Title: Large ribosomal subunit protein cL38 (PSRP6), Arabidopsis thaliana

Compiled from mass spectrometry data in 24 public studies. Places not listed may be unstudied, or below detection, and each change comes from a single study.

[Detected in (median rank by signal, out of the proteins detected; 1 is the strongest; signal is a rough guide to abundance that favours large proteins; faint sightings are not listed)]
* rosette: rank 1200 of 4000 (2 studies, 850 to 1600)
* whole plant: rank 1400 of 4800 (4 studies, 860 to 3100)
* shoot: rank 1500 of 4400 (3 studies, 620 to 2800)
* leaf: rank 1500 of 3200 (2 studies, 820 to 2200)
* seedling: rank 1900 of 4900 (11 studies, middle half 1200 to 2300)

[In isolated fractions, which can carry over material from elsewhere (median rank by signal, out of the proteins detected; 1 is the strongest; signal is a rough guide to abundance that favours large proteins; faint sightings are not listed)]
* leaf, endogenous peptides: rank 45 of 210 (1 study)
* leaf, thylakoid membranes: rank 440 of 2000 (1 study)

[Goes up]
* clpc1 mutant vs wild type, in seedlings of Arabidopsis thaliana Col-0: 1.7x (n=3)
* carbon starvation vs control with carbon, in Arabidopsis thaliana Col-0 plants: 2.1x (n=4)
* carbon starvation vs control with carbon, in atg5 knockout, in Arabidopsis thaliana plants: 2x (n=4)
* carbon starvation vs control with carbon, in atg7 knockout, in Arabidopsis thaliana plants: 2.1x (n=4)
* carbon starvation vs control with carbon, in atg8 nine-gene mutant, in Arabidopsis thaliana plants: 1.9x (n=4)

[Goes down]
* simultaneous copper and iron deficiency vs control, in rosette leaves of hydroponically grown Arabidopsis thaliana Col-0 plants: 2.4x (n=4)
* cold (5 °C, 7 days) at low light vs 20 °C at standard light, both with dexamethasone, in leaves of hydroponically grown Arabidopsis thaliana plants carrying dexamethasone-inducible HvCKX2 (DEX:CKX): 3.3x
* gun1-101 clpc1 double mutant (20 days) vs wild type (11 days), in seedlings of Arabidopsis thaliana Col-0: 1.8x (n=3)
* nitrogen starvation vs control with nitrogen, in atg7 knockout, in Arabidopsis thaliana plants: 1.9x (n=4)
* nitrogen starvation vs control with nitrogen, in atg8 nine-gene mutant, in Arabidopsis thaliana plants: 2.3x (n=4)